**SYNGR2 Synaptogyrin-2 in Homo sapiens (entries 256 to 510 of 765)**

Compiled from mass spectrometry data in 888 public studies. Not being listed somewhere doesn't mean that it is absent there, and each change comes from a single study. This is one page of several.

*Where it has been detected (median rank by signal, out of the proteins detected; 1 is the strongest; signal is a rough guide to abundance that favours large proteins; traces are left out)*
- temporal cortex  rank 1800 of 4800 (2 studies, 1400 to 2200)
- proximal colon  rank 1000 of 1600 (1 study)
- HPAF-II cells  rank 1400 of 2700 (3 studies, 490 to 2300)
- SaOS-2 cells  rank 2200 of 7000 (1 study)
- femoral artery  rank 1600 of 3600 (1 study)
- gastric tumor stroma  rank 1100 of 1500 (1 study)
- white matter  rank 1400 of 2600 (1 study)
- bladder cancer cell lines  rank 1900 of 4900 (1 study)
- A549-ACE2 cells  rank 2000 of 5400 (2 studies, 1000 to 2900)
- MOLM-13 cells  rank 2400 of 7600 (2 studies, 1600 to 3200)
- aortic endothelial cells  rank 2100 of 6100 (2 studies, 1700 to 2500)
- meninges  rank 1500 of 3100 (1 study)
- nasal epithelium ALI culture (Homo sapiens with Severe acute respiratory syndrome coronavirus 2)  rank 1800 of 4300 (1 study)
- HepAD38 cells  rank 1800 of 4400 (1 study)
- ascending colon  rank 1300 of 2300 (1 study)
- cardiac organoids  rank 2000 of 5200 (2 studies, 1900 to 2000)
- fibroblastic foci  rank 1200 of 2000 (2 studies, 830 to 1600)
- umbilical vein endothelial cells  rank 2100 of 5900 (3 studies, 1300 to 2400)
- skin tumor  rank 2200 of 6500 (1 study)
- brain microvascular endothelial cells  rank 1900 of 4900 (5 studies, 1400 to 2400)
- colon organoids  rank 2000 of 5400 (2 studies, 1400 to 2600)
- LS174T cells  rank 1900 of 4700 (2 studies, 1800 to 2000)
- hematopoietic stem cells  rank 1600 of 3500 (1 study)
- bone marrow plasma cells  rank 2000 of 4900 (2 studies, 1400 to 2500)
- MKN45 cells  rank 1400 of 2400 (1 study)
- podocytes  rank 1500 of 2900 (1 study)
- U2OS cells  rank 2200 of 6400 (13 studies, middle half 1300 to 3700)
- MDA-MB-415 cells  rank 1800 of 4000 (1 study)
- CD8+ T cells  rank 1400 of 2500 (2 studies, 1200 to 1700)
- ACHN cells  rank 1700 of 3400 (1 study)
- HPAC cells  rank 1400 of 2400 (3 studies, 1100 to 4200)
- Capan-2 cells  rank 1700 of 3600 (2 studies, 1200 to 2200)
- nasal epithelium ALI culture  rank 1900 of 4300 (1 study)
- Merkel cell carcinoma xenograft tumor (Homo sapiens with Mus musculus)  rank 3000 of 11000 (1 study)
- tear fluid  rank 1400 of 2600 (2 studies, 1000 to 1900)
- cerebral cortex  rank 2200 of 6100 (2 studies, 1300 to 3200)
- SK-MEL-147 cells  rank 2600 of 8000 (1 study)
- LS1034 cells  rank 2600 of 7900 (1 study)
- adrenal gland  rank 2400 of 6900 (2 studies, 1800 to 3000)
- TT cells  rank 2600 of 8100 (1 study)
- Caki-2 cells  rank 1700 of 3300 (1 study)
- low-density neutrophils  rank 1700 of 3200 (1 study)
- amnion  rank 1400 of 2100 (1 study)
- HD-MB03 cells  rank 2000 of 4300 (2 studies, 1200 to 2700)
- MDA-MB-468 cells  rank 2200 of 5400 (4 studies, 1900 to 3200)
- induced pluripotent stem cells  rank 2600 of 7800 (7 studies, 2100 to 4100)
- PC-3 and PC-3M cells  rank 1500 of 2600 (1 study)
- olfactory bulb  rank 1700 of 3300 (1 study)
- hepatocyte spheroids  rank 1800 of 3700 (1 study)
- pelvis bone marrow  rank 2200 of 5500 (1 study)
- DKFZ-BT66 cells  rank 2300 of 5700 (1 study)
- A2780 cells  rank 2600 of 7300 (3 studies, 1900 to 4300)
- HEK293 Flp-In cells  rank 2800 of 8400 (1 study)
- iPSC-derived cardiomyocyte differentiation culture  rank 2000 of 4400 (1 study)
- NCI-H660 cells  rank 2900 of 9500 (1 study)
- HEK293T cells  rank 2400 of 6300 (24 studies, middle half 1800 to 3100)
- infrarenal aorta  rank 1500 of 2300 (1 study)
- tonsil  rank 1800 of 3600 (2 studies, 1500 to 2200)
- U251 cells  rank 2200 of 5400 (3 studies, 1700 to 2900)
- HAP1 cells  rank 2600 of 7100 (9 studies, middle half 2300 to 3800)
- HMy2.C1R cells  rank 2700 of 7700 (1 study)
- SKOV3-IP1 cells  rank 2400 of 6300 (1 study)
- iPSC-derived cardioids  rank 2100 of 4600 (1 study)
- LX-2 cells  rank 2600 of 7300 (2 studies, 2300 to 3000)
- stem cell-derived islets  rank 2100 of 4700 (1 study)
- tumor-associated macrophages  rank 2100 of 4700 (2 studies, 1200 to 3100)
- peripheral blood leukemia cells  rank 2300 of 5600 (3 studies, 2200 to 2600)
- lymphoblastoid cells  rank 1900 of 3600 (2 studies, 1500 to 2200)
- hepatocytes  rank 2200 of 4800 (4 studies, 1600 to 2900)
- trophectoderm-like cells  rank 2900 of 8600 (1 study)
- SH-SY5Y cells  rank 2900 of 8400 (7 studies, 1400 to 5100)
- HBEC3-KT cells  rank 2100 of 4600 (1 study)
- small airway  rank 1600 of 2600 (1 study)
- liver  rank 2200 of 4800 (15 studies, middle half 1900 to 2800)
- Kasumi-1 cells  rank 2300 of 5200 (2 studies, 2200 to 2400)
- bronchial epithelial cells  rank 2200 of 4600 (2 studies, 1100 to 3300)
- JSQ-3 cells  rank 1800 of 3300 (1 study)
- giant cell tumor of bone cells  rank 2700 of 7000 (1 study)
- stem cell-derived cardiomyocyte aggregates  rank 2000 of 4000 (1 study)
- left ventricle myocardium  rank 1700 of 2800 (1 study)
- kidney cortex  rank 1800 of 3100 (3 studies, 560 to 2800)
- craniopharyngioma  rank 2000 of 3600 (1 study)
- KG-1 cells  rank 2600 of 6000 (1 study)
- circulating osteoprogenitor cells  rank 1800 of 2900 (1 study)
- differentiated neurons  rank 1900 of 3200 (1 study)
- osteosarcoma cells  rank 2800 of 7100 (1 study)
- gingival fibroblasts (Homo sapiens with Human alphaherpesvirus 1)  rank 2400 of 5200 (1 study)
- LPS141 cells  rank 2700 of 6600 (1 study)
- Panc-1 cells  rank 2700 of 6600 (5 studies, 1300 to 4500)
- SIG-M5 cells  rank 2500 of 5800 (1 study)
- HFE145 cells  rank 1600 of 2400 (1 study)
- THP-1 cells (Homo sapiens with Mycobacterium marinum)  rank 1900 of 3100 (1 study)
- SK-HEP-1 cells  rank 2000 of 3600 (1 study)
- Caco-2 cells (Homo sapiens with Severe acute respiratory syndrome coronavirus 2)  rank 2500 of 5200 (3 studies, 1900 to 2700)
- PSN1 cells  rank 3200 of 8900 (1 study)
- pancreatic tumor  rank 3000 of 7600 (3 studies, 1200 to 3800)
- RKO cells  rank 2700 of 6100 (6 studies, 500 to 4200)
- OCI-AML3 cells  rank 2300 of 4300 (3 studies, 1400 to 2900)
- colon submucosa/wall  rank 1900 of 3000 (1 study)
- pericytes  rank 2800 of 6500 (1 study)
- A549-hACE2 cells  rank 2800 of 6700 (1 study)
- mitral valve  rank 1900 of 3000 (1 study)
- pancreatic stellate cells  rank 2300 of 4200 (1 study)
- cerebellum  rank 2200 of 3800 (2 studies, 2100 to 2200)
- Huh1 cells  rank 2700 of 5900 (2 studies, 2500 to 2900)
- ES-2 cells  rank 2400 of 4800 (1 study)
- ovarian carcinoma  rank 2300 of 4400 (1 study)
- A549-hACE2 cells (Homo sapiens with Severe acute respiratory syndrome coronavirus 2)  rank 2900 of 6700 (1 study)
- MKL-1 cells (Homo sapiens with Merkel cell polyomavirus)  rank 2200 of 3900 (1 study)
- anterior lens capsule  rank 2600 of 5500 (1 study)
- SKM-1 cells  rank 2800 of 6000 (1 study)
- Caki-1 cells  rank 2100 of 3400 (1 study)
- glioblastoma cells  rank 2900 of 6800 (4 studies, 670 to 4300)
- BT-20 cells  rank 2800 of 6000 (2 studies, 1600 to 4000)
- SET-2 cells  rank 2800 of 5900 (1 study)
- skull bone marrow  rank 2400 of 4300 (1 study)
- SUM159PT cells  rank 2800 of 6000 (4 studies, 910 to 4500)
- ARPE-19 cells  rank 2900 of 6600 (2 studies, 1100 to 4700)
- tumor pericytes  rank 2700 of 5600 (1 study)
- Huh7 cells (Homo sapiens with MERS coronavirus)  rank 3000 of 6900 (1 study)
- Huh7 cells  rank 3100 of 7300 (10 studies, middle half 1100 to 3800)
- nasal mucosa  rank 2300 of 4000 (1 study)
- ChiPS4 cells  rank 2300 of 3900 (1 study)
- RPE1 cells  rank 2700 of 5100 (2 studies, 2500 to 2800)
- pancreatic duct-like organoids  rank 2700 of 5200 (2 studies, 1500 to 3900)
- MCF7 and T47D cells  rank 3300 of 7400 (1 study)
- fibroblasts  rank 3300 of 7600 (1 study)
- neural stem cells  rank 3500 of 8400 (2 studies, 3000 to 3900)
- iPSC-derived astrocytes  rank 3200 of 6900 (3 studies, 3100 to 4700)
- thyroid gland  rank 2400 of 4100 (2 studies, 2200 to 2600)
- MOLT-4 cells  rank 3000 of 6100 (1 study)
- paraganglioma  rank 2300 of 3500 (1 study)
- PLB-985 cells  rank 3000 of 5900 (1 study)
- BE(2)-C cells  rank 3300 of 7400 (1 study)
- HMC3 cells  rank 3500 of 8100 (2 studies, 3200 to 3700)
- A549 cells (Homo sapiens with Human adenovirus C serotype 5)  rank 2900 of 5600 (1 study)
- PL-21 cells  rank 3000 of 5700 (1 study)
- LNCaP AI cells  rank 3200 of 6700 (1 study)
- OCI-AML5 cells  rank 3000 of 5900 (1 study)
- OMM2.3 cells  rank 2300 of 3300 (1 study)
- A-498 cells  rank 2900 of 5300 (2 studies, 2000 to 3700)
- left ventricle  rank 3000 of 5800 (2 studies, 2900 to 3100)
- ML-2 cells  rank 3000 of 5800 (1 study)
- N/TERT-1 keratinocytes  rank 3300 of 6900 (1 study)
- CD34+ bone marrow cells  rank 2600 of 4100 (1 study)
- soleus muscle  rank 2400 of 3600 (1 study)
- MelJuSo cells  rank 3300 of 6700 (1 study)
- proximal tubular epithelial cells  rank 3200 of 6400 (1 study)
- heart left ventricle  rank 3300 of 6800 (2 studies, 2800 to 3800)
- aortic valve  rank 2500 of 3800 (1 study)
- PNT1A cells  rank 3000 of 5300 (1 study)
- pancreatic cancer cell lines  rank 2400 of 3500 (1 study)
- Flp-In T-REx 293 cells  rank 3800 of 8300 (1 study)
- Huh7 xenograft tumor (Homo sapiens with Mus musculus)  rank 2700 of 4400 (1 study)
- OVCAR-8 cells  rank 2800 of 4400 (2 studies, 990 to 4600)
- NCI-H1975 cells  rank 3700 of 7900 (1 study)
- GAMG cells  rank 3600 of 7400 (1 study)
- U-87 MG cells  rank 3000 of 4900 (2 studies, 1700 to 4200)
- occipital cortex  rank 2600 of 3800 (1 study)
- HUVEC-CS cells  rank 3300 of 5900 (1 study)
- bronchial epithelial cells (Homo sapiens with Severe acute respiratory syndrome-related coronavirus)  rank 3100 of 5400 (1 study)
- KG-1a cells  rank 3300 of 6000 (1 study)
- GP2d cells  rank 3300 of 6200 (1 study)
- Flp-In 293 cells  rank 3700 of 7700 (1 study)
- HFF-1 cells (Homo sapiens with Human betaherpesvirus 5)  rank 3000 of 5100 (1 study)
- Huh7 cells (Homo sapiens with SARS coronavirus)  rank 3400 of 6500 (1 study)
- UM-UC-3 cells  rank 3100 of 5200 (1 study)
- A375 cells  rank 3300 of 6000 (8 studies, middle half 2400 to 3900)
- cardiac fibroblasts  rank 2700 of 3900 (1 study)
- keratinocytes  rank 2700 of 4000 (2 studies, 2500 to 3000)
- bronchial epithelial cells (Homo sapiens with Severe acute respiratory syndrome coronavirus 2)  rank 3100 of 5400 (1 study)
- HT-1080 cells  rank 3000 of 5000 (3 studies, 2200 to 3900)
- embryonic stem cells  rank 3900 of 8100 (4 studies, 1300 to 5100)
- iPSC-derived retinal pigment epithelium  rank 3800 of 7600 (1 study)
- Ewing sarcoma cells  rank 3700 of 7300 (1 study)
- EOL-1 cells  rank 3300 of 5900 (1 study)
- NB4 cells  rank 3400 of 6000 (1 study)
- KM12 cells  rank 3600 of 6700 (1 study)
- 293T cells (Homo sapiens with Severe acute respiratory syndrome coronavirus 2)  rank 3800 of 7600 (1 study)
- BJ-5ta cells  rank 3500 of 6400 (1 study)
- 293T cells  rank 3800 of 7600 (1 study)
- LM3 cells  rank 3200 of 5300 (1 study)
- SCC13 cells  rank 2900 of 4400 (1 study)
- high-grade glioma  rank 3000 of 4600 (1 study)
- BT-549 cells  rank 3400 of 5900 (2 studies, 3200 to 3600)
- OCI-AML2 cells  rank 3200 of 5200 (2 studies, 2800 to 3600)
- Panc 10.05 cells  rank 3300 of 5500 (1 study)
- DKFZ-BT40 cells  rank 3400 of 5600 (1 study)
- kidney tubular epithelial cells  rank 4400 of 9200 (1 study)
- lung microvascular endothelial cells  rank 3100 of 4600 (1 study)
- OV231 cells  rank 3900 of 7200 (1 study)
- dermal fibroblasts  rank 3600 of 6100 (2 studies, 2800 to 4400)
- frontal cortex  rank 3400 of 5500 (2 studies, 2100 to 4800)
- iPSC-derived midbrain dopaminergic neurons  rank 3800 of 6800 (2 studies, 3300 to 4400)
- RS4;11 cells  rank 3600 of 5800 (1 study)
- KMS-34 cells  rank 3200 of 4700 (1 study)
- synovial membrane  rank 3900 of 7000 (1 study)
- Hs 578T cells  rank 3600 of 5600 (2 studies, 3500 to 3600)
- iPSC-derived myoblasts  rank 3600 of 5700 (1 study)
- organotypic epidermis  rank 4000 of 6700 (1 study)
- MRC-5 cells (Homo sapiens with Simian adenovirus Y25 with Severe acute respiratory syndrome coronavirus 2)  rank 3700 of 5900 (1 study)
- JJN-3 cells  rank 4500 of 8400 (1 study)
- RCC4 cells  rank 3900 of 6300 (1 study)
- induced hepatocytes  rank 3700 of 5900 (1 study)
- SEM cells  rank 4400 of 8100 (1 study)
- HEL92.1.7 cells  rank 3700 of 5800 (1 study)
- U-937 cells  rank 4000 of 6500 (2 studies, 3200 to 4800)
- ovarian clear cell carcinoma cells  rank 3900 of 6100 (1 study)
- MRC-5 cells  rank 3800 of 5900 (1 study)
- A673 cells  rank 3800 of 5900 (2 studies, 3500 to 4100)
- iPSC-derived dopaminergic neurons  rank 4600 of 8800 (1 study)
- COR-L24 cells  rank 4600 of 8500 (1 study)
- cervical squamous cell carcinoma cells  rank 4000 of 6300 (1 study)
- HCCLM3 cells  rank 3900 of 5800 (1 study)
- SNU-423 cells  rank 4100 of 6600 (1 study)
- memory T cells  rank 3800 of 5500 (1 study)
- Huh7 cells (Homo sapiens with Severe acute respiratory syndrome coronavirus 2)  rank 4500 of 7600 (1 study)
- QBI-293 cells  rank 4300 of 7000 (1 study)
- midbrain organoids  rank 4100 of 6300 (1 study)
- cancer cell lines  rank 4300 of 6600 (1 study)
- glioma stem cells  rank 4900 of 8500 (2 studies, 2800 to 6900)
- cholangiocytes  rank 4700 of 7500 (1 study)
- AsPC-1 cells  rank 4500 of 6700 (1 study)
- GSC456 glioblastoma stem cells  rank 4600 of 7000 (1 study)
- U1 cells (Homo sapiens with Human immunodeficiency virus 1)  rank 4400 of 6400 (1 study)
- embryoid bodies  rank 4700 of 7200 (1 study)
- OCI-Ly1 cells  rank 5000 of 7900 (1 study)
- foreskin fibroblasts  rank 4900 of 7200 (1 study)
- SNU-C5 cells  rank 5100 of 8000 (1 study)
- MEL202 R625G-DEG cells  rank 5100 of 7900 (1 study)
- NCI-H1568 cells  rank 4900 of 7200 (1 study)
- bone marrow mesenchymal stem cells  rank 4900 of 7100 (1 study)
- SNU-C5 cells (Homo sapiens with Escherichia coli)  rank 5800 of 9100 (1 study)
- mammary xenograft tumor (Homo sapiens with Mus musculus)  rank 5600 of 8300 (1 study)
- prefrontal cortex  rank 5700 of 8500 (1 study)
- 1321N1 cells  rank 6400 of 11000 (1 study)
- NCI-H929 cells  rank 5700 of 8500 (1 study)
- SK-MEL-28 cells  rank 6600 of 11000 (1 study)

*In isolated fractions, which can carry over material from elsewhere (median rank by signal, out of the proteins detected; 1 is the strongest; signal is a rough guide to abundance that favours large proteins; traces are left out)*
- IMR-90 cells, soluble fraction  rank 4 of 7100 (1 study)
- A549 cells, late endosomes (Homo sapiens with Influenza A virus)  rank 14 of 7200 (1 study)
- A549 cells, early endosomes (Homo sapiens with Influenza A virus)  rank 24 of 7400 (1 study)
- ARPE-19 cells, late endosomes  rank 73 of 2400 (1 study)
- lung, extracellular vesicles  rank 86 of 1800 (1 study)
- activated naive B cells, organelles  rank 55 of 470 (1 study)
- P493-6 cells, membranes  rank 170 of 2700 (1 study)
- umbilical vein endothelial cells, mitochondria (Homo sapiens with Acinetobacter baumannii)  rank 180 of 2600 (1 study)
- C91/PL cells, virions (Homo sapiens with Human T-lymphotropic virus 1)  rank 180 of 2100 (1 study)
- ARPE-19 cells, early endosomes  rank 200 of 2600 (1 study)
- adipocytes, extracellular vesicles  rank 130 of 920 (1 study)
- umbilical vein endothelial cells, mitochondria  rank 240 of 2900 (1 study)
- SK-BR-3 cells, membranes  rank 220 of 2500 (1 study)
- activated naive B cells, membranes  rank 82 of 290 (1 study)
- LNCaP cells, extracellular vesicles  rank 300 of 3800 (1 study)
- SH-SY5Y cells, plasma membrane  rank 340 of 4600 (1 study)
- HT-1197 cells, amyloid fraction  rank 200 of 1500 (1 study)